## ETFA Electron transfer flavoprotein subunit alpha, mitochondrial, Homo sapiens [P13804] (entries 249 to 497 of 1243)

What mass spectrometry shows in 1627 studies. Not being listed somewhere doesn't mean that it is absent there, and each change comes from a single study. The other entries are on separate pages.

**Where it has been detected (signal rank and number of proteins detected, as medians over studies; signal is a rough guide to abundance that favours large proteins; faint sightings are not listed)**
- T-REx-293 cells; rank 460 of 7100 (2 studies, 400 to 520)
- MCF7 cells; rank 360 of 4200 (37 studies, middle half 250 to 400)
- aortic endothelial cells; rank 430 of 6100 (2 studies, 380 to 480)
- ascending colon; rank 260 of 2300 (1 study)
- SK-OV-3 cells; rank 320 of 3400 (6 studies, 96 to 710)
- induced regulatory T cells; rank 330 of 3500 (1 study)
- EBC-1 cells; rank 390 of 5000 (2 studies, 180 to 600)
- medulla oblongata; rank 300 of 2900 (1 study)
- oocytes; rank 240 of 1900 (1 study)
- skin organoid epidermis; rank 470 of 7100 (1 study)
- HEK293T cells; rank 390 of 4900 (49 studies, middle half 300 to 520)
- brain endothelial cells; rank 520 of 8500 (1 study)
- sensorimotor cortex; rank 320 of 3200 (1 study)
- LNCaP AI cells; rank 460 of 6700 (1 study)
- pancreatic ductal adenocarcinoma cells; rank 210 of 1400 (1 study)
- WM239A cells; rank 480 of 7200 (1 study)
- A2780 cells; rank 440 of 6100 (4 studies, 130 to 850)
- astrocytes (Homo sapiens with Human immunodeficiency virus 1 with Severe acute respiratory syndrome coronavirus 2); rank 420 of 5600 (1 study)
- paraganglioma; rank 330 of 3500 (1 study)
- A431 cells; rank 440 of 6200 (4 studies, 150 to 530)
- iPSC-derived macrophages; rank 380 of 4500 (4 studies, 160 to 460)
- tumor; rank 450 of 6200 (1 study)
- differentiated neurons; rank 320 of 3200 (1 study)
- WaGa cells (Homo sapiens with Merkel cell polyomavirus); rank 370 of 4200 (1 study)
- hepatic stellate cells; rank 460 of 6400 (1 study)
- peripheral blood mononuclear cells; rank 440 of 5900 (5 studies, 130 to 1300)
- 293T cells; rank 420 of 5400 (2 studies, 410 to 430)
- pancreatic cancer cells; rank 450 of 6300 (3 studies, 350 to 840)
- lentoid bodies; rank 540 of 8700 (1 study)
- HEL cells; rank 430 of 5500 (1 study)
- pancreatic ductal adenocarcinoma xenograft (Homo sapiens with Mus musculus); rank 300 of 2800 (1 study)
- HL-60 cells; rank 390 of 4600 (6 studies, 140 to 1800)
- ovarian tumor; rank 500 of 7300 (3 studies, 380 to 640)
- MIA PaCa-2 cells; rank 410 of 5100 (13 studies, middle half 400 to 490)
- A431/CCKBR cells; rank 340 of 3500 (1 study)
- Expi293F cells; rank 340 of 3400 (1 study)
- cultured cancer cells; rank 530 of 8300 (1 study)
- tumor-associated macrophages; rank 400 of 4700 (2 studies, 120 to 690)
- GSC456 glioblastoma stem cells; rank 490 of 7000 (1 study)
- UPMM3 cells; rank 330 of 3200 (1 study)
- U937 cells; rank 430 of 5400 (6 studies, 310 to 830)
- ABC-1 cells; rank 340 of 3300 (1 study)
- A549 cells (Homo sapiens with Severe acute respiratory syndrome coronavirus 2); rank 380 of 4100 (4 studies, 260 to 500)
- NCI-H1975 cells; rank 440 of 5500 (2 studies, 390 to 490)
- RD cells; rank 530 of 7700 (2 studies, 310 to 750)
- bone marrow mesenchymal stromal cells; rank 420 of 4800 (2 studies, 380 to 460)
- rectal cancer; rank 380 of 4000 (1 study)
- liver microtissues; rank 220 of 1300 (1 study)
- Ishikawa cells; rank 440 of 5400 (2 studies, 440 to 450)
- SW480 cells; rank 490 of 6500 (9 studies, middle half 290 to 500)
- SQ20B cells; rank 340 of 3200 (1 study)
- SK-N-BE(2) cells; rank 490 of 6600 (2 studies, 300 to 680)
- RERF-LC-KJ cells; rank 350 of 3300 (1 study)
- QBI-293 cells; rank 510 of 7000 (1 study)
- Purkinje cells; rank 360 of 3400 (1 study)
- SK-N-BE(2)-C cells; rank 430 of 4700 (1 study)
- HEK293 cells; rank 450 of 5300 (54 studies, middle half 340 to 640)
- skeletal muscle; rank 290 of 2100 (17 studies, middle half 240 to 320)
- H441 cells; rank 540 of 7600 (3 studies, 290 to 550)
- colon organoids; rank 360 of 3300 (3 studies, 270 to 360)
- H4 neuroglioma cells; rank 370 of 3500 (1 study)
- UMRC-2 cells; rank 310 of 2400 (1 study)
- bile duct; rank 430 of 4600 (1 study)
- HaCaT cells (Homo sapiens with Human alphaherpesvirus 1); rank 480 of 5800 (1 study)
- A549-hACE2 cells; rank 520 of 6700 (1 study)
- occipital artery; rank 410 of 4200 (1 study)
- MCF7 and T47D cells; rank 550 of 7400 (1 study)
- NCM460 cells; rank 240 of 1300 (1 study)
- breast cell lines; rank 310 of 2300 (1 study)
- U1 cells (Homo sapiens with Human immunodeficiency virus 1); rank 520 of 6400 (1 study)
- KBM-7 cells; rank 560 of 7500 (1 study)
- HCT-15 cells; rank 500 of 5900 (2 studies, 450 to 540)
- imBMEP-A cells; rank 380 of 3500 (1 study)
- mammary epithelial and breast cancer cell lines; rank 420 of 4300 (1 study)
- middle temporal gyrus; rank 370 of 3200 (1 study)
- coronary artery endothelial cells; rank 400 of 3900 (4 studies, 200 to 620)
- UPMM2 cells; rank 360 of 3000 (1 study)
- dentate gyrus; rank 460 of 4900 (1 study)
- alveolar type 2 epithelial cells; rank 330 of 2600 (1 study)
- amniotic fluid cells; rank 340 of 2700 (1 study)
- pancreatic β-like cell spheroids; rank 320 of 2400 (1 study)
- pericytes; rank 530 of 6500 (1 study)
- HPAF-II cells; rank 340 of 2700 (3 studies, 300 to 410)
- OV81.2 cells; rank 570 of 7200 (1 study)
- KM12 cells; rank 500 of 5500 (2 studies, 370 to 620)
- MOLM-13 cells; rank 470 of 4800 (4 studies, 180 to 650)
- retina; rank 430 of 4100 (2 studies, 250 to 620)
- patient-derived tumoroids; rank 550 of 6600 (1 study)
- Tig120 fibroblasts; rank 400 of 3500 (1 study)
- Capan-2 cells; rank 330 of 2400 (3 studies, 210 to 390)
- exocrine pancreas; rank 520 of 5800 (2 studies, 430 to 610)
- SW1710 cells; rank 340 of 2500 (1 study)
- cholangiocytes; rank 590 of 7500 (1 study)
- CD4+ CAR-T cells; rank 490 of 5100 (1 study)
- LP-1 cells; rank 620 of 8100 (1 study)
- 451Lu cells; rank 430 of 4000 (1 study)
- dermal lymphatic endothelial cells; rank 470 of 4600 (1 study)
- SUIT-2.028 cells; rank 290 of 1700 (1 study)
- U-87 MG cells; rank 500 of 5200 (4 studies, 190 to 1300)
- THP-1 macrophages (Homo sapiens with Vaccinia virus); rank 590 of 7200 (1 study)
- BLM cells; rank 610 of 7700 (1 study)
- A549-hACE2 cells (Homo sapiens with Severe acute respiratory syndrome coronavirus 2); rank 570 of 6700 (1 study)
- monocytes; rank 370 of 2900 (4 studies, 210 to 570)
- iPSC-derived astrocytes (Homo sapiens with JC polyomavirus); rank 610 of 7600 (1 study)
- osteoblasts; rank 590 of 7100 (1 study)
- cytotrophoblast progenitor cells; rank 380 of 2900 (1 study)
- astrocytes (Homo sapiens with Severe acute respiratory syndrome coronavirus 2); rank 520 of 5600 (1 study)
- umbilical cord blood; rank 330 of 2200 (1 study)
- EGI-1 cells; rank 530 of 5800 (1 study)
- colon cancer cells; rank 550 of 6100 (1 study)
- HK-2 cells; rank 480 of 4600 (2 studies, 320 to 630)
- pericytes (Homo sapiens with Human immunodeficiency virus 1 with Severe acute respiratory syndrome coronavirus 2); rank 570 of 6500 (1 study)
- SCC61 cells; rank 400 of 3300 (1 study)
- H460 cells; rank 490 of 4800 (2 studies, 390 to 580)
- HGEK-16 gingival keratinocytes (Homo sapiens with Aggregatibacter actinomycetemcomitans); rank 410 of 3300 (1 study)
- temporal artery; rank 460 of 4200 (1 study)
- bone marrow plasma cells; rank 500 of 4900 (2 studies, 400 to 590)
- H1944 cells; rank 370 of 2700 (1 study)
- A-498 cells; rank 520 of 5300 (2 studies, 390 to 650)
- skeletal muscle myotubes; rank 420 of 3400 (2 studies, 350 to 480)
- SK-MEL-2 cells; rank 580 of 6600 (1 study)
- terminal ileum; rank 280 of 1500 (1 study)
- CD4+CCR6+ T cells; rank 500 of 5000 (1 study)
- type 2 skeletal muscle fibers; rank 310 of 1900 (1 study)
- pericytes (Homo sapiens with Severe acute respiratory syndrome coronavirus 2); rank 580 of 6500 (1 study)
- NCI-H838 cells; rank 410 of 3100 (1 study)
- aortic smooth muscle cells; rank 530 of 5300 (1 study)
- bone marrow; rank 450 of 3800 (2 studies, 370 to 530)
- OCI cells; rank 390 of 2900 (1 study)
- placenta barrier model; rank 610 of 7000 (1 study)
- iPSC-derived midbrain dopaminergic neurons; rank 600 of 6800 (2 studies, 440 to 760)
- duodenum; rank 270 of 1300 (2 studies, 190 to 340)
- NB4 cells; rank 510 of 4900 (2 studies, 490 to 540)
- cerebellum; rank 450 of 3700 (5 studies, 300 to 600)
- pancreatic tumor epithelium; rank 420 of 3200 (1 study)
- OKF6/TERT1 cells; rank 480 of 4100 (1 study)
- MelJuSo cells; rank 520 of 5000 (2 studies, 410 to 640)
- brain; rank 510 of 4700 (5 studies, 190 to 760)
- cerebral organoids; rank 540 of 5400 (9 studies, middle half 460 to 780)
- ChiPS4 cells; rank 460 of 3900 (1 study)
- podocytes; rank 380 of 2700 (2 studies, 350 to 420)
- kidney tubules; rank 520 of 5000 (1 study)
- hippocampal graft (Homo sapiens with Mus musculus); rank 650 of 7600 (1 study)
- CFPAC-1 cells; rank 350 of 2200 (2 studies, 310 to 390)
- anus; rank 380 of 2600 (1 study)
- ovarian carcinoma; rank 500 of 4400 (1 study)
- Ramos cells; rank 500 of 4500 (5 studies, 410 to 990)
- Ewing sarcoma xenograft tumors (Homo sapiens with Mus musculus); rank 560 of 5600 (1 study)
- OMM2.3 cells; rank 430 of 3300 (1 study)
- SCC13 cells; rank 500 of 4400 (1 study)
- Flp-In T-REx 293 cells; rank 690 of 8300 (1 study)
- small intestine epithelium; rank 220 of 890 (1 study)
- HGEK-16 gingival keratinocytes (Homo sapiens with Aggregatibacter aphrophilus); rank 440 of 3300 (1 study)
- colorectal adenoma; rank 550 of 5200 (2 studies, 500 to 600)
- testis; rank 470 of 3900 (2 studies, 370 to 580)
- iPSC-derived neurons; rank 630 of 6800 (6 studies, 420 to 760)
- TEX cells; rank 630 of 6800 (1 study)
- NALM-6 cells; rank 690 of 8100 (1 study)
- dermal fibroblasts; rank 560 of 5300 (10 studies, middle half 460 to 810)
- pluripotent stem cell-derived neurons; rank 490 of 4100 (1 study)
- naive B cells; rank 440 of 3300 (2 studies, 340 to 540)
- NUGC-4 cells; rank 370 of 2300 (1 study)
- VM-Cub-1 cells; rank 380 of 2400 (1 study)
- PANC-1 and stellate cell co-culture; rank 360 of 2200 (1 study)
- pancreatic tumor; rank 550 of 5100 (4 studies, 300 to 730)
- trophectoderm stem cells; rank 430 of 3000 (1 study)
- endometrium; rank 490 of 4000 (1 study)
- THP-1 cells; rank 520 of 4400 (19 studies, middle half 440 to 700)
- hippocampus; rank 500 of 4100 (4 studies, 340 to 1800)
- retinal pigment epithelium; rank 660 of 7100 (1 study)
- skin-derived mast cells; rank 500 of 4100 (1 study)
- LN-229 cells; rank 350 of 2000 (2 studies, 250 to 440)
- CaOV3 cells; rank 560 of 5000 (1 study)
- MD55A3 cells; rank 690 of 7700 (1 study)
- N/TERT keratinocytes; rank 540 of 4700 (1 study)
- dorsolateral prefrontal cortex; rank 420 of 2800 (1 study)
- SK-N-SH cells; rank 460 of 3300 (1 study)
- intrahepatic cholangiocarcinoma cell lines; rank 410 of 2700 (1 study)
- HUVEC-CS cells; rank 620 of 5900 (1 study)
- HGEK-16 gingival keratinocytes (Homo sapiens with Aggregatibacter aphrophilus with Aggregatibacter actinomycetemcomitans); rank 470 of 3300 (1 study)
- CD8+ T cells; rank 390 of 2400 (4 studies, 380 to 460)
- SKOV3-IP1 cells; rank 640 of 6300 (1 study)
- cerebral cortex; rank 600 of 5500 (5 studies, 250 to 750)
- urothelial cells; rank 700 of 7500 (1 study)
- OCI-Ly1 cells; rank 720 of 7900 (1 study)
- CHLA-266 cells; rank 430 of 2700 (1 study)
- amygdala; rank 340 of 1700 (1 study)
- PL45 cells; rank 410 of 2500 (1 study)
- DLD-1 cells; rank 500 of 3800 (9 studies, middle half 410 to 620)
- muscle-tendon tissue; rank 450 of 3000 (1 study)
- HFFF2 cells; rank 670 of 6700 (1 study)
- craniopharyngioma; rank 490 of 3600 (1 study)
- embryonic stem cells; rank 700 of 7100 (6 studies, 480 to 1500)
- fibroblasts (Homo sapiens with human cytomegalovirus); rank 670 of 6600 (1 study)
- frontal cortex; rank 490 of 3500 (6 studies, 310 to 520)
- prostate; rank 420 of 2500 (3 studies, 400 to 630)
- brainstem; rank 530 of 4000 (1 study)
- activated CD4+ T cells; rank 490 of 3400 (1 study)
- MDA-MB-468 cells; rank 620 of 5600 (5 studies, 400 to 840)
- keratinocytes; rank 530 of 4100 (6 studies, 350 to 1200)
- urothelial cells (Homo sapiens with BK polyomavirus); rank 730 of 7500 (1 study)
- SUM159PT cells; rank 630 of 5600 (6 studies, 220 to 940)
- GP2d cells; rank 660 of 6200 (1 study)
- HCT116 cells; rank 600 of 5100 (34 studies, middle half 480 to 750)
- SeAx cells; rank 500 of 3500 (1 study)
- U251 cells; rank 620 of 5400 (3 studies, 520 to 820)
- placenta; rank 340 of 1600 (3 studies, 280 to 430)
- bronchial epithelial cells (Homo sapiens with Severe acute respiratory syndrome-related coronavirus); rank 620 of 5400 (1 study)
- U2OS cells; rank 590 of 4800 (20 studies, middle half 500 to 750)
- skin fibroblasts; rank 550 of 4100 (9 studies, middle half 400 to 840)
- Ewing sarcoma cells; rank 730 of 7300 (1 study)
- internal thoracic artery endothelial cells; rank 470 of 3000 (1 study)
- bone marrow mesenchymal stem cells; rank 540 of 4000 (3 studies, 260 to 800)
- HaCaT cells; rank 410 of 2300 (10 studies, middle half 280 to 510)
- SCC-25 cells; rank 490 of 3300 (1 study)
- CuFi-5 cells; rank 530 of 3700 (1 study)
- honeycomb cyst airway; rank 520 of 3500 (1 study)
- SEM cells; rank 780 of 8100 (1 study)
- H1299 cells; rank 740 of 7300 (3 studies, 530 to 780)
- 1411H cells; rank 400 of 2100 (1 study)
- coronary artery; rank 260 of 880 (1 study)
- olfactory neuroepithelial cells; rank 470 of 2900 (1 study)
- lung tumor; rank 600 of 4700 (5 studies, 520 to 840)
- PC-3 cells; rank 670 of 5800 (10 studies, middle half 620 to 770)
- PNT1A cells; rank 640 of 5300 (1 study)
- iPSC-derived neural cells; rank 810 of 8300 (1 study)
- HBEC3-KT cells; rank 600 of 4600 (1 study)
- subcutaneous adipose tissue; rank 500 of 3100 (4 studies, 320 to 980)
- osteosarcoma cells; rank 750 of 7100 (1 study)
- HFFF-TERT fibroblasts (Homo sapiens with Human betaherpesvirus 5); rank 750 of 7000 (2 studies, 740 to 760)
- giant cell tumor of bone cells; rank 760 of 7000 (1 study)
- MOLT-16 cells; rank 520 of 3400 (1 study)
- OVCAR-8 cells; rank 700 of 6000 (3 studies, 220 to 800)
- HPAC cells; rank 440 of 2400 (3 studies, 320 to 620)
- temporal lobe; rank 560 of 3800 (1 study)
- vertebra; rank 690 of 5700 (1 study)
- parietal cortex; rank 550 of 3700 (1 study)
- CD3+ T cells; rank 510 of 3100 (1 study)
- iPSC-derived dopaminergic neurons; rank 850 of 8800 (1 study)
- BeWo b30 cells; rank 580 of 4000 (1 study)
- sperm; rank 460 of 2600 (9 studies, middle half 350 to 570)
- proximal colon; rank 360 of 1600 (1 study)
- bronchial epithelial cells; rank 560 of 3700 (3 studies, 380 to 560)
- patient-derived glioblastoma cells; rank 580 of 4100 (1 study)
- lymphoblastoid cells; rank 550 of 3600 (2 studies, 380 to 720)
- pelvis; rank 680 of 5400 (1 study)
- H292 cells; rank 380 of 1700 (1 study)
- neural progenitor cells; rank 700 of 5700 (5 studies, 620 to 1500)
- SCaBER cells; rank 680 of 5400 (1 study)